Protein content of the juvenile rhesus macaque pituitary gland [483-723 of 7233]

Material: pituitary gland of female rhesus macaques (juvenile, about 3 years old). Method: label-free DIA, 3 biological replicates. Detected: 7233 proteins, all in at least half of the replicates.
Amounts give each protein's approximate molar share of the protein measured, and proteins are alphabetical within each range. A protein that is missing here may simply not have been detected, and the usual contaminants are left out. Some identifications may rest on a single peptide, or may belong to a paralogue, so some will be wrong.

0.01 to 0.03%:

| id | accession | protein |
| --- | --- | --- |
| A0A1D5Q0H4 | A0A1D5Q0H4 |  |
| A0A1D5Q0T7 | A0A1D5Q0T7 |  |
| A0A1D5Q182 | A0A1D5Q182 |  |
| A0A1D5Q4L3 | A0A1D5Q4L3 |  |
| A0A1D5Q585 | A0A1D5Q585 |  |
| A0A1D5Q5N4 | A0A1D5Q5N4 |  |
| A0A1D5Q6M3 | A0A1D5Q6M3 |  |
| A0A1D5Q6N8 | A0A1D5Q6N8 |  |
| A0A1D5Q7X4 | A0A1D5Q7X4 |  |
| A0A1D5Q9M8 | A0A1D5Q9M8 |  |
| A0A1D5QA61 | A0A1D5QA61 |  |
| A0A1D5QBY3 | A0A1D5QBY3 |  |
| A0A1D5QDL5 | A0A1D5QDL5 |  |
| A0A1D5QDQ9 | A0A1D5QDQ9 |  |
| A0A1D5QF56 | A0A1D5QF56 |  |
| A0A1D5QFL2 | A0A1D5QFL2 |  |
| A0A1D5QFN7 | A0A1D5QFN7 |  |
| A0A1D5QIP5 | A0A1D5QIP5 |  |
| A0A1D5QL29 | A0A1D5QL29 |  |
| A0A1D5QP73 | A0A1D5QP73 |  |
| A0A1D5QRM5 | A0A1D5QRM5 |  |
| A0A1D5QS65 | A0A1D5QS65 |  |
| A0A1D5QWN7 | A0A1D5QWN7 |  |
| A0A1D5R005 | A0A1D5R005 |  |
| A0A1D5RA11 | A0A1D5RA11 |  |
| A0A1D5RJF7 | A0A1D5RJF7 |  |
| A2M | H9EXK4 | Alpha-2-macroglobulin |
| ABAT | A0A1D5QSB1 | 4-aminobutyrate aminotransferase |
| ACO1 | F7HA06 | Cytoplasmic aconitate hydratase |
| ACTR1A | F7HIJ6 | Actin related protein 1A |
| ACTR3 | H9FNE9 | Actin-related protein 3 |
| AHCYL2 | F7H6W0 | Adenosylhomocysteinase like 2 |
| AK5 | F6V935 | Adenylate kinase isoenzyme 5 |
| ALDH9A1 | G7MF77 | 4-trimethylaminobutyraldehyde dehydrogenase |
| AMPD2 | H9FSZ2 | AMP deaminase |
| ANXA4 | A0A1D5R5Q6 | Annexin |
| APOA2 | F6SD23 | Apolipoprotein A-II |
| ARHGAP1 | H9FUA8 | Rho GTPase-activating protein 1 |
| ARL6IP5 | F7FCU0 | PRA1 family protein |
| ARL8A | H9Z596 | ADP-ribosylation factor-like protein 8A |
| ARPC3 | F7H998 | Actin-related protein 2/3 complex subunit 3 |
| ASAH1 | A0A1D5RF90 | Acid ceramidase |
| ATP2A2 | H9EP12 | Calcium-transporting ATPase |
| ATP5E | Q6VEU4 | ATP synthase F1 subunit epsilon |
| ATP5F1 | H9FVK2 | ATP synthase subunit b |
| ATP5MF | A0A1D5Q3R2 | Pentatricopeptide repeat-containing protein 1, mitochondrial |
| ATP6 | A0A088CFX3 | ATP synthase subunit a |
| ATP6V1A | F7HT50 | V-type proton ATPase catalytic subunit A |
| BLVRA | F7H4J1 | Biliverdin reductase A |
| CALCOCO1 | F7AA22 | Calcium-binding and coiled-coil domain-containing protein 1 |
| CAPZB | H9EPH4 | F-actin-capping protein subunit beta |
| CCT2 | F7GQC0 | T-complex protein 1 subunit beta |
| CCT4 | A0A1D5R5Z4 | T-complex protein 1 subunit delta |
| CCT7 | F7FK98 | T-complex protein 1 subunit eta |
| CENPV | H9Z660 | Centromere protein V |
| CEP290 | H9F7I4 | Centrosomal protein of 290 kDa |
| CLTA | F6PS94 | Clathrin light chain |
| CNDP1 | F7EW08 | Cytosolic non-specific dipeptidase |
| COMT | F6QFW9 | Catechol O-methyltransferase |
| DARS1 | G7NB00 | Aspartate--tRNA ligase, cytoplasmic |
| DCN | F6PRM5 | Decorin |
| DCXR | H9EWZ4 | L-xylulose reductase |
| DDB1 | F7HN48 | DNA damage-binding protein 1 |
| DLST | F6YI09 | Dihydrolipoyllysine-residue succinyltransferase component of 2-oxoglutarate dehydrogenase complex, mitochondrial |
| EGK_00555 | F7GY61 | ADP-ribosylhydrolase ARH3 |
| EGK_02871 | G7N3F3 | Small ribosomal subunit protein eS10 |
| EGK_03077 | G7N3Y0 | E3 ubiquitin-protein ligase RBX1 |
| EGK_04326 | G7N699 | GOLD domain-containing protein |
| EGK_04526 | G7N8A5 | PDZ GRASP-type domain-containing protein |
| EGK_07498 | G7NEX7 | Endoplasmic reticulum resident protein 44 |
| EGK_09046 | G7NH08 | Metalloproteinase inhibitor 2 |
| EGK_09713 | G7NKS1 | Asparagine--tRNA ligase, cytoplasmic |
| EGK_11172 | G7NP22 | Ig-like domain-containing protein |
| EGK_11536 | G7ML03 | ADP-ribosylation factor |
| EGK_12185 | G7MK64 | Programmed cell death 6-interacting protein |
| EGK_13158 | G7MMF4 | Collagen alpha-1(VI) chain |
| EGK_13264 | G7MMT6 | Carbonyl reductase (NADPH) |
| EGK_15643 | G7MSQ8 | Phosphopentomutase |
| EGK_16177 | F6UYY8 | Fibrinogen gamma chain |
| EGK_16567 | G7MU92 | Microtubule-associated protein 1B |
| EGK_18389 | G7MYU3 | Acylphosphatase |
| EGK_18628 | G7MWW2 | Ig-like domain-containing protein |
| EGK_18909 | G7MZ91 | Dihydrofolate reductase |
| EGK_21102 | G7NSL4 | Uncharacterized protein |
| EGK_21185 | G8F1B8 | NAD(P) transhydrogenase, mitochondrial |
| EGK_21311 | G8F1J7 | Thymosin beta-4 |
| EIF4A3 | H9Z1T8 | Eukaryotic initiation factor 4A-III |
| EIF5A | A0A1D5Q0G5 | Eukaryotic translation initiation factor 5A |
| ELAVL1 | F7HS28 | ELAV-like protein |
| EPM2AIP1 | A0A1D5QGL5 | EPM2A interacting protein 1 |
| F6QN28 | F6QN28 |  |
| F6S4I0 | F6S4I0 |  |
| F6SI61 | F6SI61 |  |
| F6TSW2 | F6TSW2 | ATPase family gene 2 protein homolog B |
| F6VS17 | F6VS17 |  |
| F6WHL1 | F6WHL1 |  |
| F6WRZ0 | F6WRZ0 |  |
| F6XR95 | F6XR95 |  |
| F6YW79 | F6YW79 |  |
| F6ZCC4 | F6ZCC4 |  |
| F7B2E3 | F7B2E3 |  |
| F7D0N2 | F7D0N2 |  |
| F7DV12 | F7DV12 |  |
| F7FKY6 | F7FKY6 |  |
| F7FNK7 | F7FNK7 | 40S ribosomal protein S25 |
| F7FYX9 | F7FYX9 |  |
| F7G580 | F7G580 |  |
| F7GF13 | F7GF13 |  |
| F7GI48 | F7GI48 |  |
| F7GX08 | F7GX08 |  |
| F7HHF9 | F7HHF9 | 26S proteasome regulatory subunit 4 |
| FABP5 | F6YIY5 | Fatty acid binding protein 5 |
| FANCI | F6VGH7 | FA complementation group I |
| FAU | F6ZWF5 | FAU ubiquitin like and ribosomal protein S30 fusion |
| FBXO2 | F7BAL8 | F-box protein 2 |
| FKBP4 | H9ERN7 | peptidylprolyl isomerase |
| FLNA | F7GCM2 | Filamin A |
| FSCN1 | F7EX32 | Fascin |
| FSTL5 | H9FXB0 | Follistatin-related protein 5 |
| G6PD | H9ESN5 | Glucose-6-phosphate 1-dehydrogenase |
| G7MLR3 | G7MLR3 |  |
| G7MS41 | G7MS41 |  |
| GC | F6WR34 | Vitamin D-binding protein |
| GCNT1 | F6U1S7 | Glucosaminyl (N-acetyl) transferase 1 |
| GET3 | A0A1D5QW63 | Guided entry of tail-anchored proteins factor 3, ATPase |
| GLG1 | A0A1D5Q1M7 | Golgi apparatus protein 1 |
| GLO1 | F7GRZ9 | Lactoylglutathione lyase |
| GLUD1 | H9Z7V8 | Glutamate dehydrogenase 1, mitochondrial |
| GNG12 | I0FMD9 | Guanine nucleotide-binding protein subunit gamma |
| GPD1L | H9ET42 | Glycerol-3-phosphate dehydrogenase [NAD(+)] |
| GTF3C4 | F6YCQ3 | Ral transcription factor IIIC subunit 4 |
| H9ERY2 | H9ERY2 |  |
| H9H2V9 | H9H2V9 | Ig-like domain-containing protein |
| HACD3 | G7MXU9 | Very-long-chain (3R)-3-hydroxyacyl-CoA dehydratase |
| HAGH | A0A1D5QTM2 | Hydroxyacylglutathione hydrolase, mitochondrial |
| HDGFL2 | A0A1D5QH77 | Hepatoma-derived growth factor-related protein 2 |
| HDGFL3 | H9FV36 | HDGF like 3 |
| HINT1 | F6R248 | Histidine triad nucleotide-binding protein 1 |
| HNRNPA0 | F7HKT8 | Heterogeneous nuclear ribonucleoprotein A0 |
| HNRNPUL2 | H9YV99 | Heterogeneous nuclear ribonucleoprotein U-like protein 2 |
| HRG | F6ZZL9 | Histidine-rich glycoprotein |
| ICE1 | F6QN07 | Interactor of little elongation complex ELL subunit 1 |
| IMMT | H9ESC3 | MICOS complex subunit MIC60 |
| INA | F7DY27 | Vimentin |
| KHDRBS1 | H9EMX6 | KH domain-containing, RNA-binding, signal transduction-associated protein 1 |
| KHSRP | H9FCF0 | Far upstream element-binding protein 2 |
| KIF21B | A0A1D5Q3G6 | Kinesin family member 21B |
| KPNB1 | H9EP23 | Importin subunit beta-1 |
| LMAN1 | F6SS58 | Lectin, mannose binding 1 |
| LOC106999718 | F7HQQ4 | 40S ribosomal protein S26 |
| LOC114669858 | F7B6Y1 | Creatine kinase U-type, mitochondrial |
| LOC704083 | F6ZAZ3 | Large ribosomal subunit protein uL22 |
| LTA4H | I0FLC3 | Leukotriene A(4) hydrolase |
| LUM | F6PRP0 | Lumican |
| LYPLA2 | F7CKM3 | palmitoyl-protein hydrolase |
| MAP2 | I2CTK4 | Microtubule-associated protein |
| MAT2A | H9FUH5 | S-adenosylmethionine synthase |
| MATR3 | H9EME9 | Matrin-3 |
| MDK | H9FUJ0 | Midkine |
| MTHFD1 | A0A1D5QF17 | C-1-tetrahydrofolate synthase, cytoplasmic |
| MYH11 | A0A1D5R6W0 | Myosin-11 |
| MYH14 | F7BS31 | Myosin heavy chain 14 |
| MYL12A | F6RFU8 | Myosin light chain 12B |
| NACA | A0A1D5QEZ4 | Nascent polypeptide associated complex subunit alpha |
| NAPA | F6Z997 | Alpha-soluble NSF attachment protein |
| NARS1 | A0A1D5QCG7 | Asparagine--tRNA ligase, cytoplasmic |
| NCOA5 | F7FXV9 | Nuclear receptor coactivator 5 |
| NDUFA10 | A0A1D5QYX5 | NADH dehydrogenase [ubiquinone] 1 alpha subcomplex subunit 10, mitochondrial |
| NDUFA2 | H9EV74 | NADH dehydrogenase [ubiquinone] 1 alpha subcomplex subunit 2 |
| NDUFA5 | I0FJB7 | NADH dehydrogenase [ubiquinone] 1 alpha subcomplex subunit 5 |
| NDUFA9 | F7H7P1 | NADH dehydrogenase [ubiquinone] 1 alpha subcomplex subunit 9, mitochondrial |
| NDUFC2 | F7HK78 | NADH dehydrogenase [ubiquinone] 1 subunit C2 |
| NDUFS5 | H9FMQ9 | NADH dehydrogenase [ubiquinone] iron-sulfur protein 5 |
| NUTF2 | H9EQR2 | Nuclear transport factor 2 |
| OAT | F7BGE6 | Ornithine aminotransferase |
| PAM | I0FS58 | Peptidyl-glycine alpha-amidating monooxygenase isoform a preproprotein |
| PEPD | G7NLG9 | Xaa-Pro dipeptidase |
| PFKP | H9YX92 | ATP-dependent 6-phosphofructokinase |
| PGD | H9FVT4 | 6-phosphogluconate dehydrogenase, decarboxylating |
| PLEC | F6X5W2 | Plectin |
| PPP1CA | F7GWK7 | Serine/threonine-protein phosphatase |
| PPT1 | A0A1D5QL55 | Palmitoyl-protein thioesterase 1 |
| PRDX4 | H9ER83 | thioredoxin-dependent peroxiredoxin |
| PRKDC | F6SP41 | DNA-dependent protein kinase catalytic subunit |
| PRPF19 | G7ND29 | Pre-mRNA-processing factor 19 |
| PRPS2 | H9EPZ0 | Ribose-phosphate pyrophosphokinase 2 |
| PSMA3 | A0A1D5RHS9 | Proteasome subunit alpha type |
| PSMA7 | H9FXA8 | Proteasome subunit alpha type |
| PSMB1 | G7MR84 | Proteasome subunit beta |
| PSMB4 | F7H4P3 | Proteasome subunit beta |
| PSMC4 | F7HIL8 | 26S proteasome regulatory subunit 6B |
| PSMC5 | G7NJ84 | 26S proteasome regulatory subunit 8 |
| PYGB | F6RV78 | Alpha-1,4 glucan phosphorylase |
| PYGM | F6Z728 | Alpha-1,4 glucan phosphorylase |
| QDPR | F6TQR0 | Dihydropteridine reductase |
| RAB15 | A0A1D5QFG1 | Ras-related protein Rab-15 |
| RAB3C | F7CYU0 | Ras-related protein Rab-3 |
| RAB5C | A0A1D5QW07 | small monomeric GTPase |
| RAD23B | H9YX93 | UV excision repair protein RAD23 |
| RALBP1 | H9F9I6 | RalA-binding protein 1 |
| RPL23 | A0A1D5R3G7 | Large ribosomal subunit protein uL14 |
| RPL27 | F7GZ82 | 60S ribosomal protein L27 |
| RPL31 | F6YSE6 | Large ribosomal subunit protein eL31 |
| RPL38 | G7NGL5 | Large ribosomal subunit protein eL38 |
| RPLP1 | F6TQ53 | Large ribosomal subunit protein P1 |
| RPS16 | F6T928 | Small ribosomal subunit protein uS9 |
| RRBP1 | F6TEB4 | Ribosome-binding protein 1 |
| RTCB | F7HFI7 | RNA-splicing ligase RtcB homolog |
| SEC31A | H9FRF7 | Protein transport protein Sec31A |
| SEPTIN11 | A0A1D5QBP6 | Septin |
| SEPTIN9 | G7NGZ3 | Septin 9 |
| SERPINC1 | A0N066 | Antithrombin-III |
| SIPA1L3 | F7E7D0 | Signal induced proliferation associated 1 like 3 |
| SKP1 | I0FL62 | S-phase kinase-associated protein 1 |
| SNRPD3 | F6X983 | Small nuclear ribonucleoprotein Sm D3 |
| SPTAN1 | F7HLQ1 | Spectrin alpha chain, non-erythrocytic 1 |
| SPTBN1 | I0FIZ4 | Spectrin beta chain |
| SRP9 | G7MEF6 | Signal recognition particle 9 kDa protein |
| SSB | H9FYW7 | La ribonucleoprotein |
| SSR1 | H9F8Y4 | Translocon-associated protein subunit alpha |
| STIP1 | H9FP55 | Stress-induced-phosphoprotein 1 |
| STK11 | F7ERL9 | ATP synthase F(1) complex subunit delta, mitochondrial |
| STXBP1 | A0A1D5Q217 | Syntaxin-binding protein 1 |
| SUCLA2 | H9EWH0 | Succinate--CoA ligase [ADP-forming] subunit beta, mitochondrial |
| SUCLG1 | A0A1D5Q7J9 | Succinate--CoA ligase [ADP/GDP-forming] subunit alpha, mitochondrial |
| SYP | F6VGB3 | Synaptophysin |
| TAF15 | A0A1D5Q2Q3 | TATA-box binding protein associated factor 15 |
| TBCK | A0A1D5Q5Q1 | TBC1 domain containing kinase |
| TCP1 | F6T4X7 | T-complex protein 1 subunit alpha |
| THY1 | F7EW76 | Thy-1 membrane glycoprotein |
| TOMM20 | F7DT16 | Mitochondrial import receptor subunit TOM20 homolog |
| TPM4 | H9END9 | Tropomyosin 4 |
| TPT1 | A0A1D5R125 | Translationally-controlled tumor protein |
| TSPAN6 | G7NSF7 | Synaptotagmin-like protein 4 |
| TTR | A0A1D5QXZ0 | Transthyretin |
| TUBA4A | F6QRE8 | Tubulin alpha chain |
| UNC13C | A0A1D5Q425 | Protein unc-13 homolog C |
| USP5 | F7CT78 | Ubiquitin carboxyl-terminal hydrolase |
| VARS1 | G7MRK4 | Valine--tRNA ligase |
| WFS1 | F6Z3A4 | Wolframin |
| YWHAH | F6RIX6 | 14-3-3 protein eta |